Title: Culture supernatant proteins of a Butyrivibrio fibrisolvens and Anaerobutyricum hallii co-culture grown on fructose [1-262 of 1049]

Butyrivibrio fibrisolvens, a rumen fibre degrader, and Anaerobutyricum hallii (formerly Eubacterium hallii), a gut bacterium that converts lactate and acetate into butyrate, were grown together anaerobically in YCFA medium with fructose. Cells were removed by centrifugation and the proteins left in the culture medium were analysed.

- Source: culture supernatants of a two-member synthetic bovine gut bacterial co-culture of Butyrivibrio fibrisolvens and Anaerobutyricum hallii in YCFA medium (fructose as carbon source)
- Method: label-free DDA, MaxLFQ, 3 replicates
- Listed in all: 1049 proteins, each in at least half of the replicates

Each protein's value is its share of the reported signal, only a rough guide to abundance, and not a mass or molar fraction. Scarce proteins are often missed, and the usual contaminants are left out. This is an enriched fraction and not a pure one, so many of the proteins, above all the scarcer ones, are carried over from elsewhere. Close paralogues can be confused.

enoyl-CoA hydratase (WP_096238951.1) from Anaerobutyricum hallii: 4.4%; elongation factor Tu (SHI26979.1): 4.3%; 3-hydroxybutyryl-CoA dehydrogenase (SHI72378.1): 4%; butyryl-CoA dehydrogenase (SHI72338.1): 2.3%; formate C-acetyltransferase (SHI28581.1): 2.2%; GGGtGRT protein (SHH02046.1): 1.9%; electron transfer flavoprotein beta subunit (SHI72300.1): 1.8%; NifU homolog involved in Fe-S cluster formation (SHH02081.1): 1.8%; L-fucose isomerase (SHI53714.1): 1.5%; glyceraldehyde 3-phosphate dehydrogenase (SHI83999.1): 1.5%; phosphoglycerate kinase (WP_005350607.1): 1.4%; phosphoglycerate kinase (SHI84055.1): 1.4%; glutamate dehydrogenase (NADP+) (SHH53499.1): 1.3%; fructose-bisphosphate aldolase, class II (SHI26151.1): 1.3%; elongation factor Ts (SHI15246.1): 1.2%; pyruvate:ferredoxin (flavodoxin) oxidoreductase (WP_096239028.1) from Anaerobutyricum hallii: 1.2%; class II fructose-1,6-bisphosphate aldolase (WP_096239083.1) from Anaerobutyricum hallii: 1%; pyruvate phosphate dikinase (SHH83935.1): 0.96%; sucrose phosphorylase (SHI17678.1): 0.92%; elongation factor G (SHI26974.1): 0.82%; polyribonucleotide nucleotidyltransferase (SHI59313.1): 0.77%; phosphate butyryltransferase (SHI26862.1): 0.74%; enoyl-CoA hydratase (SHI72426.1): 0.73%; putative endopeptidase (SHI86308.1): 0.66%.
small subunit ribosomal protein S1 (SHI84552.1): 0.64%; electron transfer flavoprotein alpha subunit (SHI72257.1): 0.64%; acetyl-CoA C-acetyltransferase (WP_096238950.1): 0.63%; chaperonin GroEL (WP_096240551.1) from Anaerobutyricum hallii: 0.58%; replication restart DNA helicase PriA (SHI55703.1): 0.52%; elongation factor Ts (WP_096239902.1): 0.52%; Acetyl-CoA carboxylase, carboxyltransferase component (SHI24056.1): 0.48%; pyruvate-ferredoxin/flavodoxin oxidoreductase (SHI04622.1): 0.47%; 3-hydroxybutyryl-CoA dehydrogenase (WP_005343419.1): 0.46%; transketolase (SHH70392.1): 0.46%; trigger factor (SHI98393.1): 0.45%; multiple sugar transport system ATP-binding protein (SHI29118.1): 0.45%; oligopeptide transport system substrate-binding protein (SHH12853.1): 0.45%; large subunit ribosomal protein L1 (SHI26927.1): 0.44%; bifunctional 4-hydroxy-3-methylbut-2-enyl diphosphate reductase/30S ribosomal protein S1 (WP_096239574.1) from Anaerobutyricum hallii: 0.44%; phosphoenolpyruvate carboxykinase (ATP) (SHI34919.1): 0.43%; chaperonin GroEL (SHI15944.1): 0.43%; phosphoenolpyruvate--protein phosphotransferase (WP_096240742.1) from Anaerobutyricum hallii: 0.42%; GGGtGRT protein (WP_096240224.1): 0.4%; elongation factor Tu (WP_096241211.1) from Anaerobutyricum hallii: 0.39%; type I glyceraldehyde-3-phosphate dehydrogenase (WP_096239477.1): 0.37%; diaminopimelate dehydrogenase (SHI27642.1): 0.37%; large subunit ribosomal protein L11 (SHI26920.1): 0.36%; glycerate dehydrogenase (SHH94531.1): 0.34%.
oxaloacetate decarboxylase, alpha subunit (SHI24023.1): 0.34%; elongation factor G (WP_096241212.1): 0.34%; DNA-binding protein HU-beta (SHI29334.1): 0.34%; elongation factor P (SHH53624.1): 0.32%; 6,7-dimethyl-8-ribityllumazine synthase (WP_096241399.1) from Anaerobutyricum hallii: 0.31%; phosphoenolpyruvate carboxykinase (ATP) (WP_096238871.1): 0.31%; hypothetical protein SAMN02745229_02531 (SHI26144.1): 0.3%; raffinose/stachyose/melibiose transport system substrate-binding protein (SHI17667.1): 0.3%; 2-dehydro-3-deoxygluconokinase (SHI25612.1): 0.3%; phosphoglucomutase (SHJ05842.1): 0.29%; threonyl-tRNA synthetase (SHI40166.1): 0.29%; 2-dehydro-3-deoxyphosphogluconate aldolase / (4S)-4-hydroxy-2-oxoglutarate aldolase (SHI25606.1): 0.28%; Protein of unknown function (SHI27824.1): 0.28%; ribosome recycling factor (SHI58327.1): 0.28%; propanediol utilization microcompartment protein PduB (WP_021907063.1): 0.28%; acyl-CoA dehydrogenase (WP_021906453.1): 0.27%; ATP-dependent Clp protease, protease subunit (SHI98348.1): 0.26%; large subunit ribosomal protein L7/L12 (SHI26946.1): 0.26%; pyruvate kinase (WP_096241194.1) from Anaerobutyricum hallii: 0.26%; [acyl-carrier-protein] S-malonyltransferase (SHI49353.1): 0.25%; 4Fe-4S dicluster domain-containing protein (WP_021908208.1) from Anaerobutyricum hallii: 0.25%; threonine synthase (SHI85187.1): 0.25%; methionyl-tRNA synthetase (SHI29052.1): 0.25%; hypothetical protein (WP_021907751.1): 0.25%.
uridylate kinase (SHI58284.1): 0.25%; DNA-directed RNA polymerase subunit alpha (SHI27155.1): 0.25%; arabinogalactan oligomer / maltooligosaccharide transport system substrate-binding protein (SHI46994.1): 0.25%; transketolase (SHH70425.1): 0.24%; acetyl-CoA C-acetyltransferase (SHI72467.1): 0.24%; large subunit ribosomal protein L10 (SHI26939.1): 0.24%; putative multiple sugar transport system substrate-binding protein (SHH69157.1): 0.22%; phosphoribosylaminoimidazolecarboxamide formyltransferase (WP_021908157.1): 0.22%; xylulokinase (SHI28613.1): 0.22%; GMP synthase (glutamine-hydrolysing) (SHI29994.1): 0.22%; phosphate acetyltransferase (WP_021908149.1): 0.22%; orotate phosphoribosyltransferase (WP_021907108.1): 0.22%; phosphotransferase system, enzyme I, PtsI (SHH52783.1): 0.21%; polyribonucleotide nucleotidyltransferase (WP_096240249.1): 0.21%; triose-phosphate isomerase (WP_005350609.1): 0.21%; small subunit ribosomal protein S5 (SHI27093.1): 0.2%; seryl-tRNA synthetase (SHI56765.1): 0.2%; Lyzozyme M1 (1,4-beta-N-acetylmuramidase), GH25 family (SHI53760.1): 0.2%; aspartate kinase (SHI92359.1): 0.2%; fructose-bisphosphate aldolase, class II (SHI29611.1): 0.19%; large subunit ribosomal protein L17 (SHI27161.1): 0.19%; protein of unknown function (SHI28609.1): 0.19%; Protein of unknown function (SHH93979.1): 0.19%; orotate phosphoribosyltransferase (SHI46371.1): 0.19%.
aspartate carbamoyltransferase (WP_021906798.1): 0.19%; small subunit ribosomal protein S6 (SHI05043.1): 0.19%; 3-deoxy-D-arabinoheptulosonate-7-phosphate synthase (SHH82532.1): 0.19%; DNA-binding regulatory protein, YebC/PmpR family (SHI24166.1): 0.19%; saccharopine dehydrogenase (NAD+, L-lysine forming) (SHH66942.1): 0.18%; small subunit ribosomal protein S4 (SHI27149.1): 0.18%; triosephosphate isomerase (SHI84107.1): 0.18%; aspartate-semialdehyde dehydrogenase (WP_021907265.1): 0.18%; NADP-specific glutamate dehydrogenase (WP_013064508.1) from Prevotella ruminicola: 0.18%; DNA-binding protein HU-beta (SHI12787.1): 0.18%; DNA-directed RNA polymerase subunit beta (SHI26952.1): 0.17%; putative aldouronate transport system substrate-binding protein (SHI70787.1): 0.17%; D-3-phosphoglycerate dehydrogenase (SHH42247.1): 0.17%; cysteinyl-tRNA synthetase (SHI25345.1): 0.17%; phospho-sugar mutase (WP_096239081.1) from Anaerobutyricum hallii: 0.17%; large subunit ribosomal protein L4 (SHI27005.1): 0.17%; 6-phosphofructokinase (WP_096239055.1) from Anaerobutyricum hallii: 0.17%; glutamine synthetase type III (WP_096239873.1) from Anaerobutyricum hallii: 0.17%; 6-phosphogluconolactonase (SHH03206.1): 0.16%; leucyl-tRNA synthetase (SHI48475.1): 0.16%; arginyl-tRNA synthetase (SHI25225.1): 0.16%; hypothetical protein SAMN02745229_00422 (SHH42804.1): 0.16%; beta-fructofuranosidase (SHH85143.1): 0.16%; NusA antitermination factor (SHI58847.1): 0.16%.
GDPmannose 4,6-dehydratase (SHI20371.1): 0.16%; Rubrerythrin (SHI18757.1): 0.16%; hypothetical protein SAMN02745229_02069 (SHI20575.1): 0.15%; type I glyceraldehyde-3-phosphate dehydrogenase (AVO74508.1) from Megasphaera elsdenii: 0.15%; DNA-binding response regulator, OmpR family, contains REC and winged-helix (wHTH) domain (SHI26124.1): 0.15%; Nucleoside-diphosphate-sugar epimerase (SHH11616.1): 0.15%; small subunit ribosomal protein S3 (SHI27032.1): 0.15%; carboxyl transferase (WP_096240718.1) from Anaerobutyricum hallii: 0.15%; pyruvate kinase (SHI39594.1): 0.15%; large subunit ribosomal protein L5 (SHI27063.1): 0.15%; SseB protein N-terminal domain-containing protein (SHI72756.1): 0.15%; NADP-specific glutamate dehydrogenase (WP_096239467.1) from Anaerobutyricum hallii: 0.14%; beta-glucosidase (SHH85794.1): 0.14%; DNA translocase FtsK (WP_096241596.1) from Anaerobutyricum hallii: 0.14%, seen in 2 of 3; transcription elongation factor GreA (SHI28932.1): 0.14%; electron transfer flavoprotein subunit beta/FixA family protein (WP_021906452.1) from Anaerobutyricum hallii: 0.14%; ferredoxin--NADP+ reductase (SHH03667.1): 0.14%; glutamine--fructose-6-phosphate transaminase (isomerizing) (WP_096239108.1) from Anaerobutyricum hallii: 0.14%; ech hydrogenase subunit E (SHI12899.1): 0.14%; 50S ribosomal protein L1 (WP_021906549.1): 0.13%; ATPase components of ABC transporters with duplicated ATPase domains (SHH83862.1): 0.13%; dTDP-4-dehydrorhamnose reductase (SHI20392.1): 0.13%; GTP cyclohydrolase II (WP_096241400.1) from Anaerobutyricum hallii: 0.13%; UDP-glucuronate decarboxylase (SHI04001.1): 0.13%.
glutamyl-tRNA synthetase (SHH88488.1): 0.13%; peptidylprolyl isomerase (WP_096239082.1): 0.13%; Listeria/Bacterioides repeat-containing protein, partial (SHI71951.1): 0.13%; hypothetical protein SAMN02745229_03866 (SHI93832.1): 0.13%; large subunit ribosomal protein L2 (SHI27016.1): 0.13%; putative hydrolase of the HAD superfamily (SHI47148.1): 0.13%; butyryl-CoA:acetate CoA-transferase (WP_096238955.1) from Anaerobutyricum hallii: 0.13%; DNA-directed RNA polymerase subunit beta' (SHI26957.1): 0.13%; glucokinase (SHI51999.1): 0.12%; F-type H+-transporting ATPase subunit alpha (SHI53514.1): 0.12%; IMP dehydrogenase (SHI92496.1): 0.12%; asparaginyl-tRNA synthetase (SHI29943.1): 0.12%; small subunit ribosomal protein S7 (SHI26968.1): 0.12%; large subunit ribosomal protein L3 (SHI27000.1): 0.12%; phosphoribosylformylglycinamidine cyclo-ligase (SHI46531.1): 0.12%; AMP-binding protein (WP_096238924.1): 0.12%; DNA-binding transcriptional regulator, Lrp family (SHH68137.1): 0.12%; aspartyl-tRNA synthetase (SHI53182.1): 0.12%; multiple sugar transport system substrate-binding protein (SHI35611.1): 0.12%; xylulose-5-phosphate/fructose-6-phosphate phosphoketolase (SHI18727.1): 0.12%; putative multiple sugar transport system substrate-binding protein (SHH89305.1): 0.12%; branched-chain amino acid aminotransferase (SHI22864.1): 0.12%; starch synthase (SHH94175.1): 0.12%; UDP-glucose 4-epimerase (SHI88704.1): 0.11%.
Adenylate kinase (SHI27119.1): 0.11%; hypoxanthine phosphoribosyltransferase (SHI29420.1): 0.11%; adenosylhomocysteine nucleosidase (SHI26074.1): 0.11%; cysteine synthase A (SHI46071.1): 0.11%; methionyl-tRNA synthetase (SHI39295.1): 0.11%; 2-C-methyl-D-erythritol 4-phosphate cytidylyltransferase (WP_096240927.1): 0.11%; orotidine-5'-phosphate decarboxylase (SHI46329.1): 0.11%; hypothetical protein SAMN02745229_00656 (SHH55478.1): 0.11%; Isoleucyl-tRNA synthetase (SHI43357.1): 0.11%; GTP-binding protein (SHI40628.1): 0.11%; ABC-type glycerol-3-phosphate transport system, substrate-binding protein (SHH45800.1): 0.11%; single-strand DNA-binding protein (SHI05024.1): 0.11%; hypothetical protein C6362_04165 (AVO74197.1) from Megasphaera elsdenii: 0.11%; elongation factor G (SHI24395.1): 0.11%; histidinol dehydrogenase (SHI23211.1): 0.11%; transketolase family protein (WP_096241215.1) from Anaerobutyricum hallii: 0.11%; ketol-acid reductoisomerase (WP_005346657.1) from Anaerobutyricum hallii: 0.11%; methionine adenosyltransferase (SHI36203.1): 0.1%; trigger factor (SHI29915.1): 0.1%; alpha-glucosidase (SHI29565.1): 0.1%; Membrane-bound metallopeptidase (SHI36158.1): 0.1%; L-arabinose isomerase (SHH70512.1): 0.1%; large subunit ribosomal protein L13 (SHI27194.1): 0.1%; IMP dehydrogenase (WP_021906718.1): 0.1%.
iMP cyclohydrolase-like protein (WP_021908156.1): 0.099%; basic membrane protein A (SHH45839.1): 0.099%; anthranilate synthase component 1 (SHH82920.1): 0.099%; glutamine-hydrolyzing GMP synthase (WP_096240996.1) from Anaerobutyricum hallii: 0.097%; Fe-S cluster assembly protein SufB (SHI26001.1): 0.097%; 3-oxoacyl-[acyl-carrier-protein] synthase-3 (SHI49446.1): 0.097%; aspartate-semialdehyde dehydrogenase (SHH02238.1): 0.096%; Regulator of protease activity HflC, stomatin/prohibitin superfamily (SHI36567.1): 0.095%; TldD protein (SHH87629.1): 0.095%; bifunctional diaminohydroxyphosphoribosylaminopyrimidine deaminase/5-amino-6-(5-phosphoribosylamino)uracil reductase RibD (WP_096241401.1) from Anaerobutyricum hallii: 0.093%; FprA family A-type flavoprotein (WP_096239812.1) from Anaerobutyricum hallii: 0.092%; electron transfer flavoprotein subunit alpha/FixB family protein (WP_044921142.1): 0.092%; spoIIIJ-associated protein (SHI56469.1): 0.091%; glucose-1-phosphate adenylyltransferase (SHI04344.1): 0.091%; homoserine dehydrogenase (SHI92308.1): 0.089%; glucosamine--fructose-6-phosphate aminotransferase (isomerizing) (SHI10804.1): 0.089%; hypothetical protein SAMN02745229_00059 (SHH03825.1): 0.089%; CS4A02G293000.1: 0.088%, seen in 2 of 3; multiple sugar transport system substrate-binding protein (SHI18563.1): 0.088%; dihydroxy-acid dehydratase (SHH02919.1): 0.088%; alpha-galactosidase (SHI17688.1): 0.088%; dipeptidase (SHI20070.1): 0.088%; TIGR00255 family protein (SHH94261.1): 0.088%; F-type H+-transporting ATPase subunit beta (SHI53613.1): 0.087%.
molecular chaperone DnaK (SHI20779.1): 0.086%; alanyl-tRNA synthetase (SHI24101.1): 0.086%; aspartate-ammonia ligase (SHI27793.1): 0.085%; NAD(P)/FAD-dependent oxidoreductase (WP_096241122.1) from Anaerobutyricum hallii: 0.085%; small subunit ribosomal protein S2 (SHI15256.1): 0.085%; phosphoglucomutase (SHI12701.1): 0.085%; TldD protein (SHH55143.1): 0.085%; argininosuccinate synthase (WP_096240432.1): 0.085%; 6-phosphofructokinase (SHI36298.1): 0.084%; gluconate 5-dehydrogenase (SHH66539.1): 0.083%; Sugar (pentulose or hexulose) kinase (SHH70477.1): 0.083%; phosphate acetyltransferase (SHH47466.1): 0.083%; butyrate kinase (SHI26869.1): 0.083%; Aspartyl aminopeptidase (SHI24493.1): 0.082%; arginine--tRNA ligase (WP_021906139.1) from Anaerobutyricum hallii: 0.082%; deoxyribose-phosphate aldolase (SHI85291.1): 0.08%; small subunit ribosomal protein S9 (SHI27198.1): 0.08%; multiple sugar transport system substrate-binding protein (SHH66770.1): 0.08%; glycyl-tRNA synthetase (SHI24110.1): 0.08%; Membrane protease subunit, stomatin/prohibitin family, contains C-terminal Zn-ribbon domain (SHH41724.1): 0.079%; large subunit ribosomal protein L6 (SHI27080.1): 0.078%; 50S ribosomal protein L7/L12 (WP_096241089.1): 0.078%; adenylosuccinate lyase (WP_021907914.1) from Anaerobutyricum hallii: 0.077%; DNA-binding response regulator, OmpR family, contains REC and winged-helix (wHTH) domain (SHI90496.1): 0.077%.
pyruvate, phosphate dikinase (WP_096240195.1): 0.076%; fibro-slime domain-containing protein/pilin isopeptide linkage domain-containing protein (SHI18800.1): 0.076%; peptide chain release factor 2 (SHI26885.1): 0.075%; cell division inhibitor SepF (SHH89006.1): 0.075%; cysteine--tRNA ligase (WP_096240525.1) from Anaerobutyricum hallii: 0.074%; DNA-binding response regulator, LytR/AlgR family (SHH41264.1): 0.074%; 30S ribosomal protein S2 (WP_021907933.1): 0.074%; DNA-directed RNA polymerase subunit alpha (WP_096241115.1) from Anaerobutyricum hallii: 0.073%; glycogen/starch/alpha-glucan phosphorylase (WP_096241307.1): 0.073%; aldehyde dehydrogenase EutE (WP_021907072.1): 0.073%; glucose-6-phosphate isomerase (SHH89614.1): 0.072%; putative aldouronate transport system substrate-binding protein (SHH85117.1): 0.072%; ribose-phosphate pyrophosphokinase (WP_022170698.1) from Anaerobutyricum hallii: 0.072%; 50S ribosomal protein L10 (WP_096241090.1) from Anaerobutyricum hallii: 0.072%; Adenylosuccinate synthetase (SHI11490.1): 0.071%; propanediol/glycerol family dehydratase large subunit (WP_096241303.1) from Anaerobutyricum hallii: 0.07%; hypothetical protein SAMN02745229_01983 (SHI18877.1): 0.07%; acetyl-CoA C-acetyltransferase (AVO74657.1) from Megasphaera elsdenii: 0.07%, seen in 2 of 3; lysyl-tRNA synthetase, class 2 (SHI28945.1): 0.068%; 4-hydroxy-tetrahydrodipicolinate synthase (WP_096240845.1) from Anaerobutyricum hallii: 0.068%; phosphoribosylformylglycinamidine cyclo-ligase (WP_096240734.1) from Anaerobutyricum hallii: 0.068%; Hpr(Ser) kinase/phosphatase (SHI51948.1): 0.068%.

The medium is dominated by ordinary cytoplasmic proteins such as elongation factor Tu, glycolytic enzymes and the butyryl-CoA pathway (enoyl-CoA hydratase, 3-hydroxybutyryl-CoA dehydrogenase, butyryl-CoA dehydrogenase, phosphate butyryltransferase). This most likely reflects release from lysed cells rather than secretion, so the list should not be read as a secretome.